**c8a (Complement component 8, alpha polypeptide) in Danio rerio**

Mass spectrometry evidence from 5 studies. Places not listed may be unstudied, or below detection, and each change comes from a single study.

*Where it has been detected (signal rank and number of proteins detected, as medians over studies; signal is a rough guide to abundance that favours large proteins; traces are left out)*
sperm: #1000 of 4700 (1 study)
atrium: #1500 of 5300 (1 study)
liver: #1800 of 5200 (1 study)
ventricle: #2100 of 5000 (1 study)
embryo: #2200 of 3800 (1 study)
larval trunk: #3600 of 6800 (1 study)